TG 47:0

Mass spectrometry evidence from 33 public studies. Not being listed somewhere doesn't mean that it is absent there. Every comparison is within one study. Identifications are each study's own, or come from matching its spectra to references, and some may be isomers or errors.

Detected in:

blood plasma (Homo sapiens) [4 studies]
liver (Mus musculus) [4 studies]
feces (Homo sapiens) [3 studies]
cerebral cortex (Mus musculus) [3 studies]
blood serum (Homo sapiens) [2 studies]
basal ganglia (Mus musculus) [2 studies]
cerebellum (Mus musculus) [2 studies]
hippocampus (Mus musculus) [2 studies]
hypothalamus (Mus musculus) [2 studies]
medulla (Mus musculus) [2 studies]
midbrain (Mus musculus) [2 studies]
olfactory bulb (Mus musculus) [2 studies]
pons (Mus musculus) [2 studies]
thalamus (Mus musculus) [2 studies]
feces (microbial community with Homo sapiens) [2 studies]
dried blood spots (Homo sapiens) [1 study]
CD4+ T cells (Homo sapiens) [1 study]
breast milk (Homo sapiens) [1 study]
subcutaneous adipose tissue (Homo sapiens) [1 study]
visceral adipose tissue (Homo sapiens) [1 study]
22Rv1 cells (Homo sapiens) [1 study]
HCT116 cells (Homo sapiens) [1 study]
thyroid (Homo sapiens) [1 study]
aortic valve (Homo sapiens) [1 study]
frontal cortex (Homo sapiens) [1 study]
Hep3B cells (Homo sapiens) [1 study]
cecal contents (Mus musculus) [1 study]
cecum (Mus musculus) [1 study]
cecum (Mus musculus with Bacteroides thetaiotaomicron) [1 study]
lung airways (Mus musculus) [1 study]
heart (Mus musculus) [1 study]
inguinal adipose tissue (Mus musculus) [1 study]
perigonadal adipose tissue (Mus musculus) [1 study]
feces (Mus musculus) [1 study]
CD4+ T cells (Mus musculus) [1 study]
blood serum (Rattus norvegicus) [1 study]

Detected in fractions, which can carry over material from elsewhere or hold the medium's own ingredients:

frontal cortex, extracellular vesicles (Homo sapiens) [1 study]
cultured cells, culture medium (Veillonella parvula) [1 study]

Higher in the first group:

bicuspid aortic valve tissue from male patients with fibro-calcific aortic valve disease | calcific vs mildly diseased section | 2.3× (n=4)
dried blood spots from older men | diabetes vs non-diabetic controls | 2.1× (n=5)
stool of healthy adult volunteers | exclusive enteral nutrition diet vs omnivore diet | 4.1× (n=10)
liver of adult male C57BL/6 mice | maternal high-fat diet vs maternal control diet, offspring on control diet | 5.6× (n=5)
liver of adult male C57BL/6 mice | high-fat diet for mother and offspring vs control diet for both | 5.9× (n=4)

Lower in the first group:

serum of adult male and female Sprague-Dawley rats | repeated closed-head impacts vs sham, 4 h after | 2.2× (n=11)
stool of healthy adult volunteers | vegan diet vs omnivore diet | 3.3× (n=8)
human Hep3B cells expressing wild-type PNPLA3 | oleic acid (24 h) vs basal medium, in wild-type PNPLA3 cells | 3.3× (n=12)
human Hep3B cells expressing PNPLA3(I148M) | oleic acid (24 h) vs basal medium, in PNPLA3(I148M) cells | 2.3× (n=12)
liver of adult male C57BL/6J mice | high fat diet vs low fat diet, both with vehicle | 1.7× (n=12)